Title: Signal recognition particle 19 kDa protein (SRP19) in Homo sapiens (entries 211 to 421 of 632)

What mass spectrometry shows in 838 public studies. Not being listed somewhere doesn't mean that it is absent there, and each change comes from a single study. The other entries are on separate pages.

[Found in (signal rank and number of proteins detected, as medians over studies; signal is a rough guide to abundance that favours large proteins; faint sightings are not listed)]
- melanoma cells — rank 2500 of 6100 (2 studies, 2300 to 2700)
- RPTEC/TERT1 cells — rank 2000 of 4000 (1 study)
- D283 Med cells — rank 3100 of 9600 (1 study)
- tumor — rank 2500 of 6200 (1 study)
- LPS141 cells — rank 2600 of 6600 (1 study)
- C-28/I2 cells — rank 2000 of 3800 (1 study)
- HCT116 cells — rank 2500 of 5900 (26 studies, middle half 2200 to 3200)
- MDA-MB-231 cells — rank 2200 of 4700 (29 studies, middle half 1900 to 2400)
- SQ20B cells — rank 1800 of 3200 (1 study)
- MelJuSo cells — rank 2300 of 5000 (2 studies, 2200 to 2400)
- AML blasts — rank 2400 of 5800 (2 studies, 2200 to 2700)
- SupT1 cells — rank 1500 of 2300 (1 study)
- A549 cells (Homo sapiens with Influenza B virus) — rank 2400 of 5300 (1 study)
- germinal vesicle oocytes — rank 2500 of 6000 (1 study)
- A549-ACE2 cells (Homo sapiens with Severe acute respiratory syndrome coronavirus 2) — rank 2400 of 5700 (3 studies, 2400 to 4300)
- THP-1 cells — rank 2400 of 5600 (12 studies, middle half 2000 to 3200)
- SK-MEL-2 cells — rank 2600 of 6600 (1 study)
- organotypic epidermis — rank 2600 of 6700 (1 study)
- intermediate monocytes — rank 2100 of 4100 (1 study)
- WPMY-1 cells — rank 1800 of 3100 (1 study)
- KGN cells — rank 2100 of 4200 (2 studies, 2000 to 2200)
- iPSC-derived macrophages — rank 2800 of 7200 (2 studies, 2700 to 2800)
- articular chondrocytes — rank 2800 of 7200 (1 study)
- retinal pigment epithelium — rank 2800 of 7100 (1 study)
- bone marrow mesenchymal progenitor cells — rank 1900 of 3500 (1 study)
- monocytes — rank 2000 of 3900 (1 study)
- MEG-01 cells — rank 2800 of 7300 (2 studies, 980 to 4600)
- MM.1S cells — rank 2500 of 5600 (8 studies, middle half 2100 to 3200)
- PC-3 and PC-3M cells — rank 1700 of 2600 (1 study)
- BT-549 cells — rank 2300 of 4800 (3 studies, 1900 to 3800)
- AC16 cells (Homo sapiens with Severe acute respiratory syndrome coronavirus 2) — rank 2200 of 4400 (1 study)
- hepatocytes — rank 2400 of 5100 (3 studies, 2200 to 2700)
- 22Rv1 cells — rank 2300 of 5100 (5 studies, 1000 to 3400)
- iPS cells — rank 2800 of 7100 (2 studies)
- LX-2 cells — rank 2800 of 7300 (2 studies, 2600 to 3100)
- RERF-LC-KJ cells — rank 1900 of 3300 (1 study)
- SNU-C5 cells (Homo sapiens with Escherichia coli) — rank 3100 of 9100 (1 study)
- MRC-5 cells (Homo sapiens with Simian adenovirus Y25 with Severe acute respiratory syndrome coronavirus 2) — rank 2500 of 5900 (1 study)
- pancreatic neuroendocrine neoplasm — rank 2800 of 7000 (1 study)
- hTERT RPE-1 cells — rank 2800 of 7100 (3 studies, 2100 to 3800)
- HUVEC-CS cells — rank 2500 of 5900 (1 study)
- A2780 cells — rank 2600 of 6100 (4 studies, 1200 to 2800)
- Hs 578T cells — rank 2500 of 5500 (1 study)
- endothelial cells — rank 2200 of 4300 (1 study)
- AML cells — rank 2600 of 6300 (2 studies, 2600 to 2700)
- A549 cells — rank 2600 of 6300 (19 studies, middle half 1900 to 2900)
- pancreas — rank 1700 of 2600 (3 studies, 1600 to 1800)
- bone marrow stromal stem cells — rank 2000 of 3700 (1 study)
- bronchial epithelial cells — rank 2000 of 3600 (2 studies, 800 to 3200)
- adipocytes — rank 1800 of 3000 (1 study)
- SUM159PT cells — rank 2500 of 5600 (5 studies, 1700 to 4200)
- SNU-387 cells — rank 2700 of 6300 (2 studies, 2300 to 3000)
- IGROV1 cells — rank 2400 of 5200 (1 study)
- A549-ACE2 cells (Homo sapiens with Severe acute respiratory syndrome-related coronavirus) — rank 2500 of 5700 (1 study)
- PL45 cells — rank 1700 of 2500 (1 study)
- LN-229 cells — rank 1800 of 2900 (1 study)
- iPSC-derived midbrain dopaminergic neurons — rank 2800 of 6800 (2 studies, 2500 to 3000)
- podocytes — rank 1700 of 2700 (2 studies, 1700 to 1800)
- SNU-C5 cells — rank 3000 of 8000 (1 study)
- Huh7 cells — rank 2900 of 7400 (9 studies, middle half 2800 to 4100)
- 3D bone model — rank 2000 of 3300 (1 study)
- NCH82 cells — rank 1700 of 2600 (1 study)
- tonsil — rank 2400 of 5000 (1 study)
- jejunal mucosa — rank 2700 of 6400 (1 study)
- H4 cells — rank 2500 of 5100 (1 study)
- KM12SM cells — rank 2800 of 6700 (1 study)
- OECM-1 cells — rank 2800 of 6700 (1 study)
- Ishikawa cells — rank 2800 of 6800 (1 study)
- lung — rank 3200 of 8800 (3 studies, 1700 to 4500)
- granulosa cells — rank 2500 of 5200 (2 studies, 2300 to 2700)
- alveolar type 2 epithelial cells — rank 1800 of 2600 (1 study)
- MDA-MB-231-LM2 cells — rank 2600 of 5600 (1 study)
- pancreatic duct-like organoids — rank 2500 of 5200 (2 studies, 2300 to 2700)
- colon — rank 2300 of 4400 (2 studies, 990 to 3600)
- VCaP cells — rank 2700 of 6300 (2 studies, 1700 to 3800)
- BJ fibroblasts — rank 1700 of 2500 (1 study)
- COR-L24 cells — rank 3200 of 8500 (1 study)
- placenta barrier model — rank 2900 of 7000 (1 study)
- adipose-derived stem cells — rank 1900 of 3100 (1 study)
- HT-29 cells — rank 3200 of 8300 (4 studies, 2800 to 5600)
- AMO-1 cells — rank 2200 of 3900 (2 studies, 1300 to 3100)
- colorectal cancer organoids — rank 2800 of 6300 (2 studies, 2500 to 3100)
- rectal cancer — rank 2200 of 4000 (1 study)
- cancer-associated fibroblasts — rank 2900 of 6700 (2 studies, 2000 to 3700)
- Capan-2 cells — rank 2500 of 4900 (1 study)
- embryonic stem cells — rank 3000 of 7200 (5 studies, 1300 to 3200)
- LS180 cells — rank 3700 of 11000 (1 study)
- breast — rank 2700 of 5900 (1 study)
- K562 cells — rank 2900 of 6900 (16 studies, middle half 2100 to 3400)
- Ewing sarcoma cells — rank 3000 of 7300 (1 study)
- coronary artery smooth muscle cells — rank 2100 of 3600 (2 studies, 2000 to 2200)
- LS1034 cells — rank 3100 of 7900 (1 study)
- CuFi-5 cells — rank 2100 of 3700 (1 study)
- prostate cancer cells — rank 3200 of 8400 (2 studies, 3000 to 3500)
- SGBS preadipocytes — rank 1800 of 2600 (1 study)
- CD4+ T cells — rank 3100 of 7700 (2 studies, 1600 to 4700)
- A549 cells (Homo sapiens with Simian adenovirus Y25 with Severe acute respiratory syndrome coronavirus 2) — rank 2900 of 6400 (1 study)
- hepatocyte spheroids — rank 2200 of 3700 (1 study)
- lentoid bodies — rank 3300 of 8700 (1 study)
- 451Lu cells — rank 2200 of 4000 (1 study)
- lymphoblastoid cells — rank 2200 of 3600 (2 studies, 1300 to 3000)
- N/TERT keratinocytes — rank 2500 of 4700 (1 study)
- A549 cells (Homo sapiens with Human adenovirus C serotype 5) — rank 2700 of 5600 (1 study)
- HPAF-II cells — rank 2500 of 4900 (1 study)
- cancer cell lines — rank 3000 of 6900 (2 studies, 2300 to 3700)
- patient-derived tumoroids — rank 2900 of 6600 (1 study)
- pericytes (Homo sapiens with Severe acute respiratory syndrome coronavirus 2) — rank 2900 of 6500 (1 study)
- bone marrow mesenchymal stromal cells — rank 2800 of 5800 (1 study)
- trophoblast stem cells — rank 2600 of 5200 (2 studies, 2300 to 3000)
- liver — rank 2500 of 4900 (8 studies, middle half 1800 to 2900)
- CCRF-CEM cells — rank 2200 of 3600 (1 study)
- Caco-2 cells (Homo sapiens with Severe acute respiratory syndrome coronavirus 2) — rank 2600 of 4900 (3 studies, 1300 to 4000)
- dermal lymphatic endothelial cells — rank 2500 of 4600 (1 study)
- fibroblasts — rank 2800 of 5700 (4 studies, 2000 to 3600)
- EA.hy926 cells — rank 3200 of 7900 (2 studies, 2400 to 4100)
- brain organoids (Homo sapiens with Oropouche virus) — rank 2600 of 5200 (1 study)
- Merkel cell carcinoma xenograft tumor (Homo sapiens with Mus musculus) — rank 3800 of 11000 (1 study)
- AGS cells — rank 2700 of 5300 (3 studies, 2400 to 3200)
- olfactory neuroepithelial cells — rank 2000 of 2900 (1 study)
- AC16 cells — rank 2900 of 6500 (2 studies, 2600 to 3300)
- RCC4 cells — rank 2900 of 6300 (1 study)
- Kasumi-1 cells — rank 2500 of 4500 (3 studies, 1700 to 3200)
- peripheral blood leukemia cells — rank 2800 of 5600 (3 studies, 2200 to 2900)
- SK-MEL-239 cells — rank 2500 of 4700 (1 study)
- pericytes (Homo sapiens with Human immunodeficiency virus 1 with Severe acute respiratory syndrome coronavirus 2) — rank 3000 of 6500 (1 study)
- GSC456 glioblastoma stem cells — rank 3100 of 7000 (1 study)
- fibroblasts (Homo sapiens with Murine respirovirus) — rank 3200 of 7300 (1 study)
- NT2-D1 cells — rank 2600 of 4800 (1 study)
- A549-hACE2 cells (Homo sapiens with Severe acute respiratory syndrome coronavirus 2) — rank 3100 of 6700 (1 study)
- lung adenocarcinoma cells — rank 3200 of 7100 (2 studies, 2000 to 4300)
- SK-N-BE(2) cells (Homo sapiens with Human alphaherpesvirus 3) — rank 2800 of 5600 (1 study)
- regulatory T cells — rank 2100 of 3100 (1 study)
- neuroblastoma cells — rank 2300 of 3800 (1 study)
- SK-BR-3 cells — rank 2800 of 5600 (3 studies, 2300 to 3000)
- pericytes — rank 3000 of 6500 (1 study)
- U937 cells — rank 2900 of 5800 (5 studies, 1600 to 3500)
- keratinocytes — rank 2400 of 4100 (4 studies, 1900 to 2800)
- A375 cells — rank 2900 of 6000 (13 studies, middle half 2200 to 3300)
- SET-2 cells — rank 2900 of 5900 (1 study)
- SK-MEL-28 cells — rank 4000 of 11000 (1 study)
- Caki-2 cells — rank 2200 of 3300 (1 study)
- head and neck squamous cell carcinoma tumor — rank 3600 of 9200 (1 study)
- A1847 cells — rank 2500 of 4400 (1 study)
- A549-hACE2 cells — rank 3100 of 6700 (1 study)
- macrophages — rank 2400 of 3900 (1 study)
- OE33 cells — rank 2600 of 4600 (2 studies, 2200 to 3000)
- MOLT-16 cells — rank 2200 of 3400 (1 study)
- H1975 cells — rank 2100 of 3000 (1 study)
- Caki-1 cells — rank 2200 of 3400 (1 study)
- RD cells — rank 3400 of 7700 (2 studies)
- P12-ICHIKAWA cells — rank 2200 of 3300 (1 study)
- SD-1 cells — rank 2900 of 5700 (1 study)
- prostate tumor orthograft (Homo sapiens with Mus musculus) — rank 2100 of 3100 (1 study)
- cartilage chondrocytes — rank 2100 of 3100 (1 study)
- MKL-1 cells (Homo sapiens with Merkel cell polyomavirus) — rank 2400 of 3900 (1 study)
- pancreatic tumor — rank 3500 of 8200 (2 studies, 3100 to 3900)
- SK-N-SH cells (Homo sapiens with Severe acute respiratory syndrome coronavirus 2) — rank 2600 of 4600 (1 study)
- epidermis of skin equivalent — rank 2300 of 3700 (1 study)
- valve interstitial cells — rank 3400 of 7600 (1 study)
- iPSC-derived cardiac cells — rank 3200 of 6800 (1 study)
- HCCLM3 cells — rank 3000 of 5800 (1 study)
- dentate gyrus — rank 2700 of 4900 (1 study)
- intestinal epithelial cell monolayers — rank 2900 of 5500 (1 study)
- HFFF-TERT fibroblasts (Homo sapiens with Human betaherpesvirus 5) — rank 3300 of 7000 (2 studies, 3000 to 3500)
- EOL-1 cells — rank 3000 of 5900 (1 study)
- 2102Ep cells — rank 2200 of 3200 (1 study)
- dental pulp stem cells — rank 2600 of 4400 (1 study)
- OV81.2 cells — rank 3300 of 7200 (1 study)
- nasal epithelium ALI culture (Homo sapiens with Severe acute respiratory syndrome coronavirus 2) — rank 2600 of 4300 (1 study)
- ACHN cells — rank 2300 of 3400 (1 study)
- primary hepatocytes — rank 2900 of 5400 (2 studies, 2500 to 3300)
- nasal epithelium ALI culture — rank 2600 of 4300 (1 study)
- jejunal enteroids — rank 3200 of 6700 (1 study)
- SK-N-SH cells (Homo sapiens with Japanese encephalitis virus) — rank 2200 of 3200 (1 study)
- 1BR3-hTERT cells — rank 3400 of 7400 (1 study)
- TT cells — rank 3600 of 8100 (1 study)
- WM239A cells — rank 3400 of 7200 (1 study)
- Huh7 cells (Homo sapiens with Severe acute respiratory syndrome coronavirus 2) — rank 3000 of 5900 (2 studies, 1800 to 4300)
- SCC-25 cells — rank 2300 of 3300 (1 study)
- MCF10A cells — rank 3200 of 6300 (7 studies, 1600 to 4500)
- myoblasts — rank 2300 of 3400 (1 study)
- liver metastasis — rank 3300 of 7000 (1 study)
- bladder cancer cell lines — rank 2800 of 4900 (1 study)
- iPSC-derived neuronal cells — rank 3500 of 7600 (1 study)
- EBC-1 cells — rank 2800 of 5000 (2 studies, 2000 to 3700)
- HCT-15 cells — rank 3100 of 5900 (2 studies, 2500 to 3700)
- naive T cells — rank 3000 of 5400 (1 study)
- naive pluripotent stem cells — rank 2600 of 4300 (1 study)
- peripheral blood mononuclear cells — rank 3200 of 6500 (2 studies, 2500 to 4000)
- A673 cells — rank 3100 of 5900 (2 studies, 3000 to 3200)
- HK-2 cells (Homo sapiens with Severe acute respiratory syndrome coronavirus 2) — rank 2700 of 4300 (1 study)
- MDA-MB-468 cells — rank 3200 of 6200 (4 studies, 2500 to 6200)
- MV4-11 cells — rank 3300 of 6700 (5 studies, 480 to 3700)
- MUTZ-3 cells — rank 2600 of 4200 (1 study)
- ovarian tumor — rank 3500 of 7300 (3 studies, 3400 to 4600)
- JeKo-1 cells — rank 3000 of 5500 (1 study)
- high-grade glioma — rank 2800 of 4600 (1 study)
- TIG-3 cells — rank 3300 of 6700 (1 study)
- peripheral blood AML blasts — rank 3100 of 5500 (1 study)
- neutrophils — rank 2900 of 5000 (1 study)
- gastric cancer cell lines — rank 3600 of 7500 (1 study)
- induced neurons — rank 2900 of 4800 (4 studies, 1900 to 4400)
- CD34+ bone marrow cells — rank 2600 of 4100 (1 study)
- peripheral blood leukocytes — rank 2600 of 4100 (1 study)
- NB4 cells — rank 3200 of 6000 (1 study)
- 293T cells — rank 3600 of 7600 (1 study)
- SK-HEP-1 cells — rank 2500 of 3600 (1 study)
- GAMG cells — rank 3500 of 7000 (2 studies)
- DKFZ-BT66 cells — rank 3200 of 5700 (1 study)
- PL-21 cells — rank 3200 of 5700 (1 study)
- bronchial epithelial cells (Homo sapiens with Severe acute respiratory syndrome coronavirus 2) — rank 3100 of 5400 (1 study)